Protein abundance in wild-type Saccharomyces cerevisiae BY4741 growing in rich glucose medium (rows 1–257 of 2314)

Baker's yeast of the standard laboratory strain BY4741 was grown in rich glucose medium (YPD) at 30 °C to mid-log phase and harvested without any stress treatment. These untreated wild-type cells served as the reference for a study of how yeast with deleted RPN4 or reduced proteasome activity responds to ethanol. Rpn4 is the transcription factor that drives expression of proteasome genes.

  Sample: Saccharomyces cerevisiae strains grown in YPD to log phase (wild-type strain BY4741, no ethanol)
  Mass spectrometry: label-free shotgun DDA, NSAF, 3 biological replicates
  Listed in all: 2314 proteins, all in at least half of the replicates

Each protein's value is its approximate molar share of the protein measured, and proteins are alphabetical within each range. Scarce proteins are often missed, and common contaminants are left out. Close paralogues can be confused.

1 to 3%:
{"gene": "ADH1", "accession": "P00330"}
{"gene": "ENO1", "accession": "P00924"}
{"gene": "ENO2", "accession": "P00925"}
{"gene": "PGK1", "accession": "P00560"}
{"gene": "TDH3", "accession": "P00359"}

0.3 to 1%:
{"gene": "AHP1", "accession": "P38013"}
{"gene": "BMH1", "accession": "P29311"}
{"gene": "CDC19", "accession": "P00549"}
{"gene": "CPR1", "accession": "P14832"}
{"gene": "EFB1", "accession": "P32471"}
{"gene": "FBA1", "accession": "P14540"}
{"gene": "GPM1", "accession": "P00950"}
{"gene": "GPP1", "accession": "P41277"}
{"gene": "HSP12", "accession": "P22943"}
{"gene": "IPP1", "accession": "P00817"}
{"gene": "PDC1", "accession": "P06169"}
{"gene": "RPL40A", "accession": "P0CH08"}
{"gene": "RPP2A", "accession": "P05319"}
{"gene": "RPP2B", "accession": "P02400"}
{"gene": "RPS12", "accession": "P48589"}
{"gene": "RPS18B", "accession": "P0CX56"}
{"gene": "RPS19A", "accession": "P07280"}
{"gene": "RPS20", "accession": "P38701"}
{"gene": "RPS31", "accession": "P05759"}
{"gene": "SOD1", "accession": "P00445"}
{"gene": "SSA1", "accession": "P10591"}
{"gene": "SSA2", "accession": "P10592"}
{"gene": "TDH1", "accession": "P00360"}
{"gene": "TDH2", "accession": "P00358"}
{"gene": "TEF1", "accession": "P02994"}
{"gene": "TPI1", "accession": "P00942"}
{"gene": "TSA1", "accession": "P34760"}
{"gene": "ZEO1", "accession": "Q08245"}

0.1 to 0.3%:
{"gene": "ACB1", "accession": "P31787"}
{"gene": "ACT1", "accession": "P60010"}
{"gene": "ADE1", "accession": "P27616"}
{"gene": "ADH2", "accession": "P00331"}
{"gene": "ADK1", "accession": "P07170"}
{"gene": "ADO1", "accession": "P47143"}
{"gene": "ALD6", "accession": "P54115"}
{"gene": "ARF1", "accession": "P11076"}
{"gene": "ASC1", "accession": "P38011"}
{"gene": "ATP2", "accession": "P00830"}
{"gene": "BFR1", "accession": "P38934"}
{"gene": "BMH2", "accession": "P34730"}
{"gene": "CDC33", "accession": "P07260"}
{"gene": "CMD1", "accession": "P06787"}
{"gene": "COF1", "accession": "Q03048"}
{"gene": "CYS4", "accession": "P32582"}
{"gene": "DPS1", "accession": "P04802"}
{"gene": "DUG1", "accession": "P43616"}
{"gene": "DYS1", "accession": "P38791"}
{"gene": "EFT1", "accession": "P32324"}
{"gene": "EGD1", "accession": "Q02642"}
{"gene": "EGD2", "accession": "P38879"}
{"gene": "ERG10", "accession": "P41338"}
{"gene": "FPR1", "accession": "P20081"}
{"gene": "GDH1", "accession": "P07262"}
{"gene": "GIS2", "accession": "P53849"}
{"gene": "GLC8", "accession": "P41818"}
{"gene": "GND1", "accession": "P38720"}
{"gene": "GPP2", "accession": "P40106"}
{"gene": "GRX1", "accession": "P25373"}
{"gene": "GUK1", "accession": "P15454"}
{"gene": "HHF1", "accession": "P02309"}
{"gene": "HOM2", "accession": "P13663"}
{"gene": "HOM6", "accession": "P31116"}
{"gene": "HSC82", "accession": "P15108"}
{"gene": "HSP10", "accession": "P38910"}
{"gene": "HSP26", "accession": "P15992"}
{"gene": "HSP60", "accession": "P19882"}
{"gene": "HSP82", "accession": "P02829"}
{"gene": "HTB1", "accession": "P02293"}
{"gene": "HXK1", "accession": "P04806"}
{"gene": "HXK2", "accession": "P04807"}
{"gene": "HYP2", "accession": "P23301"}
{"gene": "ILV5", "accession": "P06168"}
{"gene": "KRS1", "accession": "P15180"}
{"gene": "LIA1", "accession": "P47120"}
{"gene": "LYS21", "accession": "Q12122"}
{"gene": "MBF1", "accession": "O14467"}
{"gene": "MET6", "accession": "P05694"}
{"gene": "MGE1", "accession": "P38523"}
{"gene": "MLC1", "accession": "P53141"}
{"gene": "MMF1", "accession": "P40185"}
{"gene": "MRP8", "accession": "P35719"}
{"gene": "OLA1", "accession": "P38219"}
{"gene": "OYE2", "accession": "Q03558"}
{"gene": "PAA1", "accession": "Q12447"}
{"gene": "PBI2", "accession": "P0CT04"}
{"gene": "PDI1", "accession": "P17967"}
{"gene": "PFY1", "accession": "P07274"}
{"gene": "PGI1", "accession": "P12709"}
{"gene": "PGM2", "accession": "P37012"}
{"gene": "PIL1", "accession": "P53252"}
{"gene": "PNC1", "accession": "P53184"}
{"gene": "PST2", "accession": "Q12335"}
{"gene": "PYP1", "accession": "P53981"}
{"gene": "RBL2", "accession": "P48606"}
{"gene": "RDL1", "accession": "Q12305"}
{"gene": "RKI1", "accession": "Q12189"}
{"gene": "RNR2", "accession": "P09938"}
{"gene": "RNR4", "accession": "P49723"}
{"gene": "RPL10", "accession": "P41805"}
{"gene": "RPL11A", "accession": "P0C0W9"}
{"gene": "RPL11B", "accession": "Q3E757"}
{"gene": "RPL12B", "accession": "P0CX54"}
{"gene": "RPL13B", "accession": "P40212"}
{"gene": "RPL14A", "accession": "P36105"}
{"gene": "RPL14B", "accession": "P38754"}
{"gene": "RPL16A", "accession": "P26784"}
{"gene": "RPL16B", "accession": "P26785"}
{"gene": "RPL17A", "accession": "P05740"}
{"gene": "RPL17B", "accession": "P46990"}
{"gene": "RPL18B", "accession": "P0CX50"}
{"gene": "RPL1B", "accession": "P0CX44"}
{"gene": "RPL20B", "accession": "P0CX24"}
{"gene": "RPL21A", "accession": "Q02753"}
{"gene": "RPL22A", "accession": "P05749"}
{"gene": "RPL23A", "accession": "P0CX41"}
{"gene": "RPL25", "accession": "P04456"}
{"gene": "RPL26A", "accession": "P05743"}
{"gene": "RPL26B", "accession": "P53221"}
{"gene": "RPL27A", "accession": "P0C2H6"}
{"gene": "RPL28", "accession": "P02406"}
{"gene": "RPL2A", "accession": "P0CX45"}
{"gene": "RPL3", "accession": "P14126"}
{"gene": "RPL30", "accession": "P14120"}
{"gene": "RPL31A", "accession": "P0C2H8"}
{"gene": "RPL31B", "accession": "P0C2H9"}
{"gene": "RPL32", "accession": "P38061"}
{"gene": "RPL33A", "accession": "P05744"}
{"gene": "RPL33B", "accession": "P41056"}
{"gene": "RPL35B", "accession": "P0CX85"}
{"gene": "RPL36A", "accession": "P05745"}
{"gene": "RPL36B", "accession": "O14455"}
{"gene": "RPL38", "accession": "P49167"}
{"gene": "RPL39", "accession": "P04650"}
{"gene": "RPL43B", "accession": "P0CX26"}
{"gene": "RPL4A", "accession": "P10664"}
{"gene": "RPL4B", "accession": "P49626"}
{"gene": "RPL5", "accession": "P26321"}
{"gene": "RPL6A", "accession": "Q02326"}
{"gene": "RPL6B", "accession": "P05739"}
{"gene": "RPL7A", "accession": "P05737"}
{"gene": "RPL7B", "accession": "Q12213"}
{"gene": "RPL8A", "accession": "P17076"}
{"gene": "RPL8B", "accession": "P29453"}
{"gene": "RPL9A", "accession": "P05738"}
{"gene": "RPL9B", "accession": "P51401"}
{"gene": "RPP0", "accession": "P05317"}
{"gene": "RPP1A", "accession": "P05318"}
{"gene": "RPP1B", "accession": "P10622"}
{"gene": "RPS0A", "accession": "P32905"}
{"gene": "RPS0B", "accession": "P46654"}
{"gene": "RPS10A", "accession": "Q08745"}
{"gene": "RPS11A", "accession": "P0CX47"}
{"gene": "RPS13", "accession": "P05756"}
{"gene": "RPS14A", "accession": "P06367"}
{"gene": "RPS15", "accession": "Q01855"}
{"gene": "RPS16A", "accession": "P0CX51"}
{"gene": "RPS16B", "accession": "P0CX52"}
{"gene": "RPS17A", "accession": "P02407"}
{"gene": "RPS1A", "accession": "P33442"}
{"gene": "RPS1B", "accession": "P23248"}
{"gene": "RPS2", "accession": "P25443"}
{"gene": "RPS21B", "accession": "Q3E754"}
{"gene": "RPS22A", "accession": "P0C0W1"}
{"gene": "RPS23A", "accession": "P0CX29"}
{"gene": "RPS24A", "accession": "P0CX31"}
{"gene": "RPS25A", "accession": "Q3E792"}
{"gene": "RPS27B", "accession": "P38711"}
{"gene": "RPS28A", "accession": "Q3E7X9"}
{"gene": "RPS29A", "accession": "P41057"}
{"gene": "RPS29B", "accession": "P41058"}
{"gene": "RPS3", "accession": "P05750"}
{"gene": "RPS4A", "accession": "P0CX35"}
{"gene": "RPS5", "accession": "P26783"}
{"gene": "RPS6B", "accession": "P0CX38"}
{"gene": "RPS7A", "accession": "P26786"}
{"gene": "RPS7B", "accession": "P48164"}
{"gene": "RPS8A", "accession": "P0CX39"}
{"gene": "RPS9A", "accession": "O13516"}
{"gene": "RPS9B", "accession": "P05755"}
{"gene": "RTC3", "accession": "P38804"}
{"gene": "SAH1", "accession": "P39954"}
{"gene": "SAM1", "accession": "P10659"}
{"gene": "SAM2", "accession": "P19358"}
{"gene": "SBP1", "accession": "P10080"}
{"gene": "SCS2", "accession": "P40075"}
{"gene": "SEC13", "accession": "Q04491"}
{"gene": "SEC53", "accession": "P07283"}
{"gene": "SGT2", "accession": "Q12118"}
{"gene": "SMT3", "accession": "Q12306"}
{"gene": "SPE3", "accession": "Q12074"}
{"gene": "SSA4", "accession": "P22202"}
{"gene": "SSB1", "accession": "P11484"}
{"gene": "SSB2", "accession": "P40150"}
{"gene": "SSC1", "accession": "P0CS90"}
{"gene": "SSE1", "accession": "P32589"}
{"gene": "STI1", "accession": "P15705"}
{"gene": "STM1", "accession": "P39015"}
{"gene": "SUI1", "accession": "P32911"}
{"gene": "SUI2", "accession": "P20459"}
{"gene": "TAL1", "accession": "P15019"}
{"gene": "THR4", "accession": "P16120"}
{"gene": "TIF1", "accession": "P10081"}
{"gene": "TIF3", "accession": "P34167"}
{"gene": "TKL1", "accession": "P23254"}
{"gene": "TMA19", "accession": "P35691"}
{"gene": "TOM5", "accession": "P80967"}
{"gene": "TPM1", "accession": "P17536"}
{"gene": "TPM2", "accession": "P40414"}
{"gene": "TRR1", "accession": "P29509"}
{"gene": "TRX1", "accession": "P22217"}
{"gene": "TRX2", "accession": "P22803"}
{"gene": "VMA1", "accession": "P17255"}
{"gene": "VMA2", "accession": "P16140"}
{"gene": "VMA4", "accession": "P22203"}
{"gene": "VMA7", "accession": "P39111"}
{"gene": "WTM1", "accession": "Q12363"}
{"gene": "YAR1", "accession": "P46683"}
{"gene": "YDJ1", "accession": "P25491"}
{"gene": "YDL124W", "accession": "Q07551"}
{"gene": "YEF3", "accession": "P16521"}
{"gene": "YHB1", "accession": "P39676"}
{"gene": "YIL002W-A", "accession": "Q3E7Z5"}
{"gene": "YNK1", "accession": "P36010"}
{"gene": "YNL134C", "accession": "P53912"}
{"gene": "YNR034W-A", "accession": "Q3E841"}
{"gene": "YPL225W", "accession": "Q08971"}

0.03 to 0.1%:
{"gene": "ALA1", "accession": "P40825"}
{"gene": "ASN2", "accession": "P49090"}
{"gene": "CLC1", "accession": "P17891"}
{"gene": "CPR5", "accession": "P35176"}
{"gene": "GRX2", "accession": "P17695"}
{"gene": "GSP1", "accession": "P32835"}
{"gene": "HMF1", "accession": "P40037"}
{"gene": "HRI1", "accession": "Q05905"}
{"gene": "KAR2", "accession": "P16474"}
{"gene": "LSP1", "accession": "Q12230"}
{"gene": "LYS20", "accession": "P48570"}
{"gene": "MDH1", "accession": "P17505"}
{"gene": "NOP1", "accession": "P15646"}
{"gene": "PAB1", "accession": "P04147"}
{"gene": "PDX3", "accession": "P38075"}
{"gene": "PMA1", "accession": "P05030"}
{"gene": "PRO2", "accession": "P54885"}
{"gene": "RPL19A", "accession": "P0CX82"}
{"gene": "RPL24A", "accession": "P04449"}
{"gene": "RPS26B", "accession": "P39939"}
{"gene": "SHM2", "accession": "P37291"}
{"gene": "SNU13", "accession": "P39990"}
{"gene": "TMA7", "accession": "Q3E764"}
{"gene": "VMA10", "accession": "P48836"}
{"gene": "YPT1", "accession": "P01123"}
{"gene": "YRB1", "accession": "P41920"}

Glycolytic and fermentative enzymes lead the list: the enolases, glyceraldehyde-3-phosphate dehydrogenases, alcohol dehydrogenase 1, phosphoglycerate kinase, triosephosphate isomerase and pyruvate decarboxylase. This fits yeast fermenting glucose. Ribosomal proteins, translation elongation factors, Hsp70 chaperones and peroxiredoxins follow; paralog pairs such as ENO1/ENO2 and SSA1/SSA2 share many peptides, so their individual values are less certain than their combined amount. Values are each protein's molar share of the total detected protein (spectral-count based), not absolute amounts.